## threonine--tRNA ligase (5569078) in Aedes aegypti [A0A6I8T4I8]

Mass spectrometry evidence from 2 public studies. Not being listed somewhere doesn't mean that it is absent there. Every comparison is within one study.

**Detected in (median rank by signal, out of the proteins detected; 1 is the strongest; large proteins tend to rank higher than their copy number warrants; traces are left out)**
• embryo (Aedes aegypti with Wolbachia pipientis); rank 93 of 1000 (1 study)
• Aag-2 cells; rank 240 of 1400 (1 study)
• Aag-2 cells (Aedes aegypti with Chikungunya virus); rank 260 of 1300 (1 study)
• testis (Aedes aegypti with Wolbachia pipientis); rank 440 of 2400 (1 study)

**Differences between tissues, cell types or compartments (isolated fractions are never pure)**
• early embryo vs testis [Aedes aegypti]: 2.4-fold higher (n=3)